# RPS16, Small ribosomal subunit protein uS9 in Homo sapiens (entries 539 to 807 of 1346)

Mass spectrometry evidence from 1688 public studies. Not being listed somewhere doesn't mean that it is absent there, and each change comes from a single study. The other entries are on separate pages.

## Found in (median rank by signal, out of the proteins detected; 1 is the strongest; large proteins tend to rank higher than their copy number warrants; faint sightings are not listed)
- epidermis [#260 of 1900 (5 studies, 180 to 760)]
- AsPC-1 cells [#380 of 4000 (3 studies, 330 to 970)]
- Caki-1 cells [#280 of 2200 (3 studies, 240 to 290)]
- iPSC-derived neural stem cells (Homo sapiens with Dengue virus) [#230 of 1500 (1 study)]
- NB4 cells [#420 of 4900 (2 studies, 380 to 470)]
- naive B cells [#350 of 3300 (2 studies, 320 to 380)]
- pericytes (Homo sapiens with Human immunodeficiency virus 1 with Severe acute respiratory syndrome coronavirus 2) [#490 of 6500 (1 study)]
- SiHa cells [#230 of 1400 (1 study)]
- conventional CD4+ T cells [#330 of 3000 (1 study)]
- CD8+ T cells [#300 of 2400 (4 studies, 110 to 660)]
- bronchial epithelial cells (Homo sapiens with Severe acute respiratory syndrome coronavirus 2) [#450 of 5400 (1 study)]
- bladder cancer cell lines [#430 of 4900 (1 study)]
- WM-266-4 cells [#300 of 2500 (1 study)]
- iPSC-derived cardiomyocytes [#420 of 4600 (8 studies, middle half 330 to 490)]
- HFFF-TERT fibroblasts (Homo sapiens with Human betaherpesvirus 5) [#520 of 7000 (2 studies, 250 to 790)]
- induced regulatory T cells [#370 of 3500 (1 study)]
- Hep3B2.1-7 cells [#500 of 6600 (1 study)]
- coronary artery smooth muscle cells [#370 of 3600 (2 studies, 370 to 380)]
- epithelial cells [#330 of 2900 (1 study)]
- Hs 578T cells [#470 of 5600 (2 studies, 180 to 760)]
- memory T cells [#460 of 5500 (1 study)]
- KBM-7 cells [#540 of 7500 (1 study)]
- H1944 cells [#320 of 2700 (1 study)]
- LNCaP-abl cells [#270 of 1900 (1 study)]
- frontal lobe [#340 of 3000 (1 study)]
- macrophages [#380 of 3600 (2 studies, 240 to 520)]
- UM-UC-3 cells [#410 of 4100 (2 studies, 96 to 720)]
- lung airway cells [#250 of 1500 (1 study)]
- stem cell-derived islets [#440 of 4700 (1 study)]
- CD3+ T cells [#360 of 3100 (1 study)]
- liver [#440 of 4700 (21 studies, middle half 300 to 680)]
- KMS-34 cells [#440 of 4700 (1 study)]
- synovial fibroblasts [#510 of 6000 (1 study)]
- intestinal organoid monolayers (Homo sapiens with microbial community) [#520 of 6300 (1 study)]
- A-498 cells [#480 of 5300 (2 studies, 280 to 690)]
- pancreatic tumor stroma [#290 of 1900 (1 study)]
- CD8+ T cell clones [#360 of 2800 (1 study)]
- pancreatic duct-like organoids [#480 of 5200 (2 studies, 330 to 630)]
- 786-O cells [#270 of 1600 (3 studies, 180 to 390)]
- RD cells (Homo sapiens with Enterovirus A71) [#340 of 2600 (1 study)]
- mesangial cells [#560 of 6800 (1 study)]
- skin dermal-epidermal junction [#200 of 920 (1 study)]
- hepatocyte spheroids [#380 of 3200 (3 studies, 270 to 530)]
- choroid plexus organoids [#540 of 6300 (1 study)]
- alveoli [#250 of 1400 (1 study)]
- ovary [#410 of 3600 (2 studies, 340 to 480)]
- HFF-1 cells (Homo sapiens with Monkeypox virus) [#380 of 3000 (1 study)]
- BT12 cells [#330 of 2400 (1 study)]
- HCT-15 cells [#530 of 5900 (2 studies, 62 to 990)]
- hepatocytes [#410 of 3500 (7 studies, 260 to 530)]
- jejunal mucosa [#550 of 6400 (1 study)]
- Caki-2 cells [#320 of 2100 (2 studies, 290 to 340)]
- bile duct [#360 of 2800 (2 studies, 310 to 420)]
- BxPC-3 cells [#400 of 3300 (3 studies, 230 to 410)]
- MOLT-4 cells [#520 of 5600 (2 studies, 240 to 800)]
- pancreatic stellate cells [#360 of 2600 (2 studies)]
- SU-DIPGXIII cells [#360 of 2600 (1 study)]
- granulosa cells [#450 of 4000 (4 studies, 250 to 2500)]
- placental villi (Homo sapiens with Zika virus) [#400 of 3200 (1 study)]
- iPSC-derived neural cells [#640 of 8300 (1 study)]
- skin [#320 of 2000 (15 studies, middle half 210 to 610)]
- HFFF-TERT fibroblasts (Homo sapiens with human cytomegalovirus) [#540 of 5800 (1 study)]
- QH cells [#420 of 3500 (1 study)]
- ALL-SIL cells [#410 of 3300 (1 study)]
- skeletal muscle organoids [#220 of 920 (1 study)]
- glioblastoma stem cells [#390 of 2900 (2 studies, 320 to 460)]
- BT40 cells [#490 of 4600 (1 study)]
- fibroblasts (Homo sapiens with Murine respirovirus) [#620 of 7300 (1 study)]
- NP/inner annulus fibrosus [#230 of 990 (1 study)]
- K029A cells [#590 of 6600 (1 study)]
- LOUCY cells [#440 of 3600 (1 study)]
- HCC827 cells [#490 of 4500 (2 studies, 260 to 720)]
- stem cell-derived cerebral organoids [#550 of 5600 (1 study)]
- glioblastoma [#430 of 3400 (8 studies, middle half 390 to 460)]
- cortical organoids [#510 of 4800 (5 studies, 250 to 770)]
- pancreatic stroma [#330 of 2000 (1 study)]
- small airway [#380 of 2600 (1 study)]
- 92-1 cells [#400 of 2900 (1 study)]
- monocyte-derived macrophages [#460 of 3900 (10 studies, middle half 280 to 680)]
- NUGC-4 cells [#360 of 2300 (1 study)]
- GAMG cells [#620 of 7000 (2 studies, 180 to 1100)]
- peripheral blood mononuclear cells [#580 of 5900 (5 studies, 500 to 1000)]
- T-ALL cells [#520 of 4800 (2 studies, 250 to 790)]
- air-liquid interface bronchial epithelial cultures (Homo sapiens with Rhinovirus C) [#330 of 1900 (1 study)]
- meibomian gland carcinoma cells [#460 of 3800 (1 study)]
- epithelium overlying fibroblastic foci [#380 of 2500 (1 study)]
- NALM-6 cells [#680 of 8100 (1 study)]
- LN-229 cells [#330 of 2000 (2 studies, 160 to 510)]
- cancer cell lines [#630 of 6900 (2 studies, 220 to 1000)]
- ovarian clear cell carcinoma cells [#590 of 6100 (1 study)]
- ascending colon [#360 of 2300 (1 study)]
- pericytes (Homo sapiens with Severe acute respiratory syndrome coronavirus 2) [#610 of 6500 (1 study)]
- placental villi [#430 of 3200 (1 study)]
- KARPAS-45 cells [#440 of 3400 (1 study)]
- pluripotent stem cell-derived neurons [#480 of 4100 (1 study)]
- Huh7 cells (Homo sapiens with Zika virus) [#320 of 1800 (1 study)]
- intervertebral disc (Homo sapiens with Mycobacterium tuberculosis) [#280 of 1400 (1 study)]
- tonsil [#460 of 3600 (2 studies, 400 to 510)]
- CFPAC-1 cells [#360 of 2200 (2 studies, 350 to 370)]
- proximal tubular epithelial cells [#610 of 6400 (1 study)]
- SK-N-SH cells (Homo sapiens with Severe acute respiratory syndrome coronavirus 2) [#520 of 4600 (1 study)]
- MCF7 and T47D cells [#670 of 7400 (1 study)]
- bone marrow-derived mesenchymal stromal cells [#200 of 650 (1 study)]
- coronary artery [#230 of 880 (1 study)]
- menstrual blood-derived mesenchymal stem cells [#280 of 1300 (1 study)]
- Expi293F cells [#460 of 3400 (1 study)]
- MDA-MB-436 cells [#320 of 1600 (1 study)]
- kidney stone [#160 of 400 (1 study)]
- HepaRG cells [#370 of 2200 (3 studies, 360 to 390)]
- monocyte-derived dendritic cells [#360 of 2100 (1 study)]
- dermal microvascular endothelial cells [#650 of 6700 (2 studies, 130 to 1200)]
- proximal colon [#310 of 1600 (1 study)]
- RPMI-8226 cells [#560 of 4900 (3 studies, 160 to 580)]
- esophagus [#420 of 2800 (6 studies, 100 to 940)]
- HLE-B3 cells [#550 of 4600 (1 study)]
- iPS cells [#470 of 3400 (5 studies, 50 to 900)]
- A549 cells (Homo sapiens with Severe acute respiratory syndrome coronavirus 2) [#510 of 4100 (4 studies, 160 to 660)]
- gingiva [#310 of 1400 (1 study)]
- medulloblastoma [#710 of 7700 (2 studies, 270 to 1100)]
- mature monocyte-derived dendritic cells (Homo sapiens with human herpesvirus 2) [#500 of 3800 (1 study)]
- MRC-5 cells [#480 of 3500 (3 studies, 120 to 540)]
- craniopharyngioma [#490 of 3600 (1 study)]
- sonicate fluid [#430 of 2700 (1 study)]
- nasal mucosa [#520 of 4000 (1 study)]
- HPAC cells [#400 of 2400 (3 studies, 280 to 850)]
- distal colon [#330 of 1600 (1 study)]
- LM3 cells [#600 of 5300 (1 study)]
- mature monocyte-derived dendritic cells (Homo sapiens with human herpesvirus 1) [#510 of 3800 (1 study)]
- monocytes [#450 of 2900 (4 studies, 200 to 1100)]
- UPMM3 cells [#480 of 3200 (1 study)]
- testicular peritubular cells [#430 of 2600 (2 studies, 390 to 460)]
- breast [#400 of 2300 (6 studies, 97 to 620)]
- embryoid bodies [#720 of 7200 (1 study)]
- pancreatic ductal adenocarcinoma cells [#320 of 1400 (1 study)]
- monocyte-derived mature dendritic cells [#530 of 3900 (1 study)]
- iPSC-derived cortical neurons [#630 of 5500 (2 studies, 170 to 1100)]
- stem cell-derived cardiomyocyte aggregates [#540 of 4000 (1 study)]
- substantia nigra [#600 of 4800 (3 studies, 390 to 670)]
- decidua [#380 of 1900 (1 study)]
- myocardium [#460 of 2800 (1 study)]
- adipocytes [#530 of 3700 (2 studies, 320 to 740)]
- colon mucosa [#530 of 3700 (4 studies, 370 to 1100)]
- cartilage chondrocytes [#490 of 3100 (1 study)]
- Huh7 cells (Homo sapiens with Dengue virus) [#380 of 1800 (1 study)]
- UPMM2 cells [#480 of 3000 (1 study)]
- SW480 and SW620 cells [#530 of 3700 (1 study)]
- cultured adipocytes [#680 of 6000 (1 study)]
- mature monocyte-derived dendritic cells [#540 of 3800 (1 study)]
- renal proximal tubular epithelial cells (Homo sapiens with BK polyomavirus) [#770 of 7500 (1 study)]
- monocyte-derived mature dendritic cells (Homo sapiens with Human alphaherpesvirus 1) [#560 of 3900 (1 study)]
- subcutaneous adipose tissue [#560 of 3900 (3 studies, 440 to 590)]
- monocyte-derived mature dendritic cells (Homo sapiens with Human alphaherpesvirus 2) [#560 of 3900 (1 study)]
- thymus [#500 of 3100 (1 study)]
- acute myeloid leukemia cells [#590 of 4300 (1 study)]
- MEL202 R625G-DEG cells [#810 of 7900 (1 study)]
- pancreatic tumor [#650 of 5100 (4 studies, 260 to 1200)]
- sperm [#460 of 2600 (9 studies, middle half 360 to 840)]
- germinal vesicle oocytes [#710 of 6000 (1 study)]
- CA1 region of hippocampus [#660 of 5300 (1 study)]
- endothelial cells [#470 of 2700 (2 studies, 170 to 770)]
- jejunal enterocytes [#720 of 6200 (1 study)]
- HGEK-16 gingival keratinocytes (Homo sapiens with Aggregatibacter aphrophilus with Aggregatibacter actinomycetemcomitans) [#530 of 3300 (1 study)]
- urothelial cells [#800 of 7500 (1 study)]
- colon submucosa/wall [#510 of 3000 (1 study)]
- uterosacral ligament [#280 of 870 (1 study)]
- NB1 cells [#860 of 8300 (2 studies, 110 to 1600)]
- HGEK-16 gingival keratinocytes (Homo sapiens with Aggregatibacter actinomycetemcomitans) [#540 of 3300 (1 study)]
- brown adipocytes [#520 of 3100 (1 study)]
- HK-2 cells (Homo sapiens with Severe acute respiratory syndrome coronavirus 2) [#620 of 4300 (1 study)]
- perirhinal cortex [#660 of 4900 (1 study)]
- amniotic fluid cells [#490 of 2700 (1 study)]
- sensorimotor cortex [#540 of 3200 (1 study)]
- renal proximal tubular epithelial cells [#820 of 7500 (1 study)]
- adipose tissue mast cells [#520 of 3000 (1 study)]
- femoral artery [#580 of 3600 (1 study)]
- chronic lymphocytic leukemia cells [#590 of 3800 (3 studies, 340 to 720)]
- urothelial cells (Homo sapiens with BK polyomavirus) [#830 of 7500 (1 study)]
- skull bone marrow [#640 of 4300 (1 study)]
- sputum [#460 of 2200 (2 studies, 340 to 570)]
- AC16 cells (Homo sapiens with Severe acute respiratory syndrome coronavirus 2) [#640 of 4400 (1 study)]
- tumor [#770 of 6200 (1 study)]
- glomerulus [#420 of 1800 (5 studies, 240 to 710)]
- HGEK-16 gingival keratinocytes [#550 of 3100 (1 study)]
- GP2d cells [#780 of 6200 (1 study)]
- ileum [#590 of 3500 (1 study)]
- cortex-derived Silk-Ovarioids [#240 of 580 (1 study)]
- H1975 cells [#550 of 3000 (1 study)]
- entorhinal cortex [#700 of 4800 (1 study)]
- sural nerve [#300 of 920 (1 study)]
- cartilage [#250 of 620 (1 study)]
- HGEK-16 gingival keratinocytes (Homo sapiens with Aggregatibacter aphrophilus) [#580 of 3300 (1 study)]
- HCC38 cells [#310 of 960 (1 study)]
- metastatic tumor [#460 of 2100 (1 study)]
- B cells [#540 of 2900 (3 studies, 370 to 680)]
- middle temporal gyrus [#580 of 3200 (1 study)]
- intestinal epithelial cell monolayers [#750 of 5500 (1 study)]
- chorionic villi [#340 of 1100 (2 studies, 340 to 350)]
- intervertebral disc [#380 of 1400 (1 study)]
- skeletal muscle myotubes [#600 of 3400 (2 studies, 160 to 1000)]
- neural stem cell spheroids [#530 of 2600 (1 study)]
- brainstem [#650 of 4000 (1 study)]
- BJ fibroblasts [#510 of 2500 (1 study)]
- epidermal keratinocytes [#560 of 2900 (3 studies, 360 to 740)]
- UPMD2 cells [#580 of 3200 (1 study)]
- differentiated SH-SY5Y cells [#380 of 1300 (1 study)]
- lymphoblastoid cells [#630 of 3600 (2 studies, 450 to 800)]
- HEK293T cells (Homo sapiens with Human immunodeficiency virus 1) [#300 of 800 (1 study)]
- gingival crevicular fluid (Homo sapiens with microbial community) [#520 of 2500 (1 study)]
- trigeminal ganglion [#500 of 2300 (1 study)]
- urinary bladder [#580 of 3100 (2 studies, 260 to 910)]
- follicular fluid [#330 of 980 (1 study)]
- hair shaft [#180 of 280 (2 studies, 75 to 280)]
- temporal artery [#690 of 4200 (1 study)]
- aortic valve [#660 of 3800 (1 study)]
- hepatocyte-like cells [#610 of 3300 (1 study)]
- prostate [#540 of 2500 (4 studies, 240 to 1400)]
- skin-derived mast cells [#700 of 4100 (1 study)]
- tear fluid [#570 of 2700 (6 studies, 380 to 780)]
- Huh7 cells (Homo sapiens with Poliovirus) [#460 of 1800 (1 study)]
- lymph node [#490 of 2000 (1 study)]
- blood neutrophils [#680 of 3800 (9 studies, middle half 630 to 900)]
- A549-hACE2 cells (Homo sapiens with Severe acute respiratory syndrome coronavirus 2) [#900 of 6700 (1 study)]
- high-grade glioma [#650 of 3500 (2 studies, 190 to 1100)]
- seminal vesicle [#470 of 1800 (1 study)]
- iPSC-derived neuronal cells [#970 of 7600 (1 study)]
- muscle-tendon tissue [#610 of 3000 (1 study)]
- oocytes [#490 of 1900 (1 study)]
- circulating osteoprogenitor cells [#600 of 2900 (1 study)]
- cerebral cortex [#770 of 4600 (6 studies, 100 to 1600)]
- kidney [#590 of 2700 (10 studies, middle half 430 to 1100)]
- OSU-CLL cells [#330 of 840 (1 study)]
- SNU-475 cells [#370 of 1000 (1 study)]
- carotid atherosclerotic plaque [#630 of 3000 (2 studies, 500 to 760)]
- MSTO-211H spheroids [#220 of 360 (1 study)]
- urothelial tumoroids [#720 of 3800 (1 study)]
- semen [#500 of 1800 (1 study)]
- terminal ileum [#460 of 1500 (1 study)]
- metastatic pancreatic ductal adenocarcinoma tumor [#990 of 7000 (1 study)]
- A549-hACE2 cells [#970 of 6700 (1 study)]
- kidney cortex [#660 of 3100 (3 studies, 21 to 750)]
- heart [#630 of 2800 (5 studies, 460 to 880)]
- PeTa cells [#720 of 3700 (1 study)]
- skin mast cells [#650 of 2900 (1 study)]
- placenta [#480 of 1600 (3 studies, 370 to 770)]
- alveolar type 2 epithelial cells [#610 of 2600 (1 study)]
- arterial media [#310 of 670 (1 study)]
- 2-cell embryo [#960 of 6100 (1 study)]
- urothelial tumor cells [#750 of 3700 (1 study)]
- Tig120 fibroblasts [#730 of 3500 (1 study)]
- 3D intestinal model [#410 of 1100 (1 study)]
- OCI-Ly1 cells [#1100 of 7900 (1 study)]
- mammary xenograft tumor (Homo sapiens with Mus musculus) [#1100 of 8100 (1 study)]
- endometrial organoids [#410 of 1100 (1 study)]
- olfactory bulb [#720 of 3300 (1 study)]
- meningioma [#510 of 1600 (2 studies, 360 to 660)]
- upper respiratory tract swabs (Homo sapiens with Severe acute respiratory syndrome coronavirus 2) [#440 of 1200 (1 study)]
- glomeruli [#520 of 1600 (3 studies, 280 to 610)]
- bone marrow stromal stem cells [#790 of 3700 (1 study)]
- thrombus [#620 of 2300 (1 study)]
- tumor interstitial fluid [#630 of 2200 (1 study)]
- thyroid [#590 of 1900 (3 studies, 520 to 700)]
- medulla-derived Silk-Ovarioids [#320 of 580 (1 study)]
- LX-2 cells [#1200 of 7300 (2 studies, 330 to 2000)]
- paraganglioma [#800 of 3500 (1 study)]
- occipital artery [#880 of 4200 (1 study)]
- vestibular schwannoma [#320 of 530 (1 study)]
- outer foreskin [#340 of 600 (1 study)]
- parietal cortex [#840 of 3700 (1 study)]
- oral squamous cell carcinoma tissue [#580 of 1700 (1 study)]